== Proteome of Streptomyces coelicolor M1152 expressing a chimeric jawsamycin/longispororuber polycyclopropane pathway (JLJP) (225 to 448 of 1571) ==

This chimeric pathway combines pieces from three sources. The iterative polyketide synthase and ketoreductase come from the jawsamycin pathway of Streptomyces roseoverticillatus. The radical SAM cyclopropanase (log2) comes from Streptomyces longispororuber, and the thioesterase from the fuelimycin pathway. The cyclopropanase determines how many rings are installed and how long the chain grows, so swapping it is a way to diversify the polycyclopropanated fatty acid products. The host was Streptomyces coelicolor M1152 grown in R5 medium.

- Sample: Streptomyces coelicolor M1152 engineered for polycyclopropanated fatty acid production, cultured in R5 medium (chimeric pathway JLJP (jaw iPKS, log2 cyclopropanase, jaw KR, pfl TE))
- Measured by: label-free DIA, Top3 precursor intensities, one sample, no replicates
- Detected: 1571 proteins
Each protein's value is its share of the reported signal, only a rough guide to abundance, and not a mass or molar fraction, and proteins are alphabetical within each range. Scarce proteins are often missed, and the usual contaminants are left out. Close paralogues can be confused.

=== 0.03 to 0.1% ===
- add1 Adenosine deaminase 1
- adk Adenylate kinase
- arc Proteasome-associated ATPase
- argS Arginine--tRNA ligase
- aroB 3-dehydroquinate synthase
- atpB ATP synthase subunit a
- atpC ATP synthase epsilon chain
- carB Carbamoyl-phosphate synthase large chain
- clpX ATP-dependent Clp protease ATP-binding subunit ClpX
- ctaD1 Probable cytochrome c oxidase subunit 1-alpha
- dapD 2,3,4,5-tetrahydropyridine-2,6-dicarboxylate N-succinyltransferase
- disA DNA integrity scanning protein DisA
- ectA L-2,4-diaminobutyric acid acetyltransferase
- ectB Diaminobutyrate--2-oxoglutarate transaminase
- ectC L-ectoine synthase
- fabH1 3-oxoacyl-[acyl-carrier-protein] synthase 3 protein 1
- ffh Signal recognition particle protein
- frr Ribosome-recycling factor
- gatA Glutamyl-tRNA(Gln) amidotransferase subunit A
- gatB Aspartyl/glutamyl-tRNA(Asn/Gln) amidotransferase subunit B
- gcvP Glycine dehydrogenase (decarboxylating)
- glmM Phosphoglucosamine mutase
- glpF Probable glycerol uptake facilitator protein
- greA Transcription elongation factor GreA
- guaA GMP synthase [glutamine-hydrolyzing]
- hemE Uroporphyrinogen decarboxylase
- hisS Histidine--tRNA ligase
- ilvC1 Ketol-acid reductoisomerase 1
- ilvE Probable branched-chain-amino-acid aminotransferase
- ispG2 4-hydroxy-3-methylbut-2-en-1-yl diphosphate synthase 2
- lepA Elongation factor 4
- ligA1 DNA ligase 1
- lysS Lysine--tRNA ligase
- metG Methionine--tRNA ligase
- mshC L-cysteine:1D-myo-inositol 2-amino-2-deoxy-alpha-D-glucopyranoside ligase
- ndk Nucleoside diphosphate kinase
- pafA Pup--protein ligase
- pdxS Pyridoxal 5'-phosphate synthase subunit PdxS
- pgi2 Glucose-6-phosphate isomerase 2
- pheS Phenylalanine--tRNA ligase alpha subunit
- Pop4 Acyl-CoA thioesterase II
- prcB Proteasome subunit beta
- prfB Peptide chain release factor 2
- prs Ribose-phosphate pyrophosphokinase
- ptsH Phosphocarrier protein HPr
- purH Bifunctional purine biosynthesis protein PurH
- purM Phosphoribosylformylglycinamidine cyclo-ligase
- pyrH Uridylate kinase
- rplK 50S ribosomal protein L11
- rpmB1 50S ribosomal protein L28-1
- rpmD 50S ribosomal protein L30
- rpmE 50S ribosomal protein L31
- rpmF1 50S ribosomal protein L32-1
- rpsK 30S ribosomal protein S11
- rpsR1 30S ribosomal protein S18 1
- rsbV Anti-sigma-B factor antagonist
- rsfS Ribosomal silencing factor RsfS
- SCO0256 Putative short chain oxidoreductase
- SCO0408 Probable methyltransferase
- SCO0494 Putative iron-siderophore binding lipoprotein
- SCO0525 Uncharacterized protein
- SCO0546 Pyruvate carboxylase
- SCO0563 Uncharacterized protein
- SCO0608 Putative regulatory protein
- SCO0705 Uncharacterized protein
- SCO0741 Putative oxidoreductase
- SCO0888 Putative secreted protein
- SCO1074 Putative peptidase
- SCO1082 Putative electron transfer flavoprotein, beta subunit
- SCO1089 Uncharacterized protein
- SCO1116 Uncharacterized protein
- SCO1174 Probable aldehyde dehydrogenase
- SCO1181 Uncharacterized protein
- SCO1254 Adenylosuccinate lyase
- SCO1384 Uncharacterized protein
- SCO1404 Uncharacterized protein
- SCO1461 Putative inosine monophosphate dehydrogenase
- SCO1489 Putative DNA-binding protein
- SCO1511 Uncharacterized protein
- SCO1591 Putative 3-hydroxyacyl-CoA dehydrogenase
- SCO1620 Glycine betaine transport system permease protein
- SCO1631 Putative helicase
- SCO1655 Putative lipoprotein oligopeptide binding protein
- SCO1676 Putative peptidase
- SCO1772 Putative partitioning or sporulation protein
- SCO1775 Uncharacterized protein
- SCO1796 Putative secreted protein
- SCO1798 Putative ABC transporter ATP-binding subunit
- SCO1815 Probable 3-oxacyl-(Acyl-carrier-protein) reductase
- SCO1857 Putative bifunctional protein (CbiGH)
- SCO1858 Uncharacterized protein
- SCO1901 Putative zinc-binding dehydrogenase
- SCO1903 Putative transport associated protein
- SCO2077 Uncharacterized protein
- SCO2105 Putative transcriptional regulatory protein
- SCO2158 Putative kinase
- SCO2161 Uncharacterized protein
- SCO2241 Probable glutamine synthetase (EC 6.3.1.2)
- SCO2369 Putative thiol-specific antioxidant protein
- SCO2390 3-oxoacyl-[acyl-carrier-protein] synthase 2
- SCO2582 Uncharacterized protein
- SCO2593 Uncharacterized protein
- SCO2594 Exopolysaccharide phosphotransferase SCO2594
- SCO2611 Rod shape-determining protein
- SCO2616 Putative membrane protein
- SCO2668 Uncharacterized protein
- SCO2780 Putative secreted protein
- SCO2792 AraC-family transcriptional regulator
- SCO2911 Uncharacterized protein
- SCO2920 Putative secreted protease
- SCO2986 Uncharacterized protein
- SCO3013 Putative two-component system response regulator
- SCO3024 Putative transport protein
- SCO3051 Acyl-CoA dehydrogenase
- SCO3092 Putative oxidoreductase
- SCO3137 UDP-glucose 4-epimerase
- SCO3196 Putative fructose-specific permease
- SCO3197 Putative 1-phosphofructokinase
- SCO3317 Putative uroporphyrin-III C-methyltransferase/uroporphyrinogen-III synthase
- SCO3375 Putative Lsr2-like protein
- SCO3420 Putative aldehyde dehydrogenase
- SCO3486 Putative aldehyde dehydrogenase
- SCO3542 dTMP kinase
- SCO3731 Cold-shock protein
- SCO3767 Uncharacterized protein
- SCO3815 Putative dihydrolipoamide acyltransferase component
- SCO3822 Uncharacterized protein
- SCO3829 Putative dihydrolipoamide acyltransferase component E2
- SCO3830 Putative branched-chain alpha keto acid dehydrogenase E1 beta subunit
- SCO3904 Uncharacterized protein
- SCO3912 Putative beta-lactamase
- SCO3966 Putative secreted protein
- SCO3967 Conserved hypothetical membrane protein
- SCO4077 Uncharacterized protein
- SCO4091 Putative DNA-binding protein
- SCO4137 Uncharacterized protein
- SCO4186 UPF0256 protein SCO4186
- SCO4199 Uncharacterized protein
- SCO4232 Putative transcriptional factor regulator
- SCO4240 ABC transporter ATP-binding protein
- SCO4244 Uncharacterized protein
- SCO4293 Putative threonine synthase
- SCO4295 Cold shock protein
- SCO4352 Putative oxidoreductase
- SCO4439 Putative D-alanyl-D-alanine carboxypeptidase
- SCO4493 Putative asnC-family transcriptional regulator
- SCO4559 Putative electron transfer oxidoreductase
- SCO4590 Uncharacterized protein
- SCO4614 UPF0234 protein SCO4614
- SCO4771 Putative inosine-5'-monophosphate dehydrogenase
- SCO4797 DNA helicase
- SCO4803 Uncharacterized protein
- SCO4855 Succinate dehydrogenase iron-sulfur subunit
- SCO4884 Putative lipoprotein
- SCO4895 Putative ECF sigma factor
- SCO4934 Putative lipoprotein
- SCO4955 Putative ATP/GTP-binding protein
- SCO4958 Cystathionine gamma-synthase
- SCO4987 Putative D-amino acid deaminase
- SCO5047 Fructose-1,6-bisphosphatase
- SCO5111 Putative GTP-binding protein
- SCO5115 BldKD, putative ABC transporter intracellular ATPase subunit
- SCO5116 Putative peptide transport system ATP-binding subunit
- SCO5145 Uncharacterized protein
- SCO5195 Uncharacterized protein
- SCO5199 Uncharacterized protein
- SCO5204 UPF0182 protein SCO5204
- SCO5260 Secreted protein
- SCO5261 Putative malate oxidoreductase
- SCO5262 Putative dehydrogenase
- SCO5293 Putative oxygenase subunit
- SCO5329 Uncharacterized protein
- SCO5355 Threonine synthase
- SCO5381 Uncharacterized protein
- SCO5385 Putative 3-hydroxybutyryl-coA dehydrogenase
- SCO5389 Uncharacterized protein
- SCO5399 Probable acetoacetyl-coA thiolase
- SCO5459 Putative enoyl-coA hydratase
- SCO5479 Oligopeptide ABC transporter ATP-binding protein
- SCO5519 Uncharacterized protein
- SCO5535 Putative carboxyl transferase
- SCO5540 Putative membrane protein SC1C2.21c
- SCO5592 UPF0109 protein SCO5592
- SCO5676 Putative 4-aminobutyrate aminotransferase
- SCO5775 Glutamate permease
- SCO5798 Putative secreted protein
- SCO5822 Putative DNA gyrase subunit B
- SCO5869 Uncharacterized protein
- SCO5971 Uncharacterized protein
- SCO5973 Putative phosphatase
- SCO6008 Probable transcriptional repressor protein
- SCO6010 Probable ABC-transport system ATP binding protein
- SCO6102 Putative nitrite/sulphite reductase
- SCO6148 Uncharacterized protein
- SCO6195 Putative acetyl-coenzyme A synthetase
- SCO6222 Putative aminotransferase
- SCO6267 Uncharacterized protein
- SCO6310 Putative cytochrome P450
- SCO6517 UvrA-like protein
- SCO6551 Putative oxidoreductase
- SCO6606 Uncharacterized protein
- SCO6638 Uncharacterized protein
- SCO6660 Uncharacterized protein
- SCO6663 Transketolase B
- SCO6717 Putative acyl-[acyl-carrier protein] desaturase
- SCO6743 Putative transcriptional accessory protein
- SCO6753 Putative nucleotide sugar-1-phosphate transferase
- SCO7040 Glyceraldehyde-3-phosphate dehydrogenase
- SCO7324 Putative regulatory protein
- SCO7511 Glyceraldehyde-3-phosphate dehydrogenase
- SCO7588 Putative oxidoreductase
- SCO7655 Putative oxidoreductase
- secY Protein translocase subunit SecY
- serS Serine--tRNA ligase
- ssb2 Single-stranded DNA-binding protein 2
- tal1 Transaldolase 1
- tpiA Triosephosphate isomerase
- trpS2 Tryptophan--tRNA ligase 2
- trxB Thioredoxin reductase
- tyrS Tyrosine--tRNA ligase
- ung2 Uracil-DNA glycosylase 2
- uvrB UvrABC system protein B
- xylA Xylose isomerase
- ychF Ribosome-binding ATPase YchF